== Pseudomonas putida PP_4562, Uncharacterized protein ==

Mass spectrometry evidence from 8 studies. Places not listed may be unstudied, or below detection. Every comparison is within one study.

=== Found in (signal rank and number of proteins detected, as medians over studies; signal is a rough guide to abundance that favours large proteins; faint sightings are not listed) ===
  cultured cells; no. 1200 of 2100 (6 studies, 1100 to 1800)

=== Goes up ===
  24 h vs 8 h in tubes [Pseudomonas putida KT2440 engineered strain 2595]: quantified only in tube 24 h (n=3)
  acetate-evolved clone vs parental strain, both grown in 100 mM acetate [genome-reduced Pseudomonas putida KT2440 SEM1.4 cells grown on acetate minimal medium]: 2x (n=4)
  gacA E197K and fabB L77P double mutant vs parental strain, both grown in 100 mM acetate [genome-reduced Pseudomonas putida KT2440 SEM1.4 cells grown on acetate minimal medium]: 2.4x (n=4)

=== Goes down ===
  CRISPRi PP_0368+PP_0751+PP_0812+PP_0815 vs control strain [Pseudomonas putida KT2440 CRISPRi strains engineered for isoprenol production]: 1.7x (n=3)
  CRISPRi PP_0368+PP_0812+PP_0813+PP_0815 vs control strain [Pseudomonas putida KT2440 CRISPRi strains engineered for isoprenol production]: 2x (n=3)
  CRISPRi PP_0812+PP_0815+PP_2136 vs control strain [Pseudomonas putida KT2440 CRISPRi strains engineered for isoprenol production]: 1.9x (n=3)
  CRISPRi PP_0812+PP_0815+PP_4189 vs control strain [Pseudomonas putida KT2440 CRISPRi strains engineered for isoprenol production]: 1.7x (n=3)